# ATP synthase subunit alpha (atp5a1) in Danio rerio

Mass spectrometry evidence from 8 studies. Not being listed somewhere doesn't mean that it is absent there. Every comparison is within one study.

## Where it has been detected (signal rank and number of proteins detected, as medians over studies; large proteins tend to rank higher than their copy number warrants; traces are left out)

• ventricle  #5 of 5000 (1 study)
• atrium  #8 of 5300 (1 study)
• larva  #22 of 3700 (2 studies, 19 to 26)
• heart ventricle  #8 of 440 (1 study)
• larval trunk  #37 of 5700 (1 study)
• endothelial cells  #29 of 2000 (1 study)
• eye  #44 of 560 (1 study)

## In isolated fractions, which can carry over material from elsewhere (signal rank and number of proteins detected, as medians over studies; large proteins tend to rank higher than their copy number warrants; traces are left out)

• heart ventricle, half-decellularized extracellular matrix  #7 of 370 (1 study)
• heart ventricle, decellularized extracellular matrix  #7 of 360 (1 study)
• skeletal muscle, mitochondria  #22 of 1100 (1 study)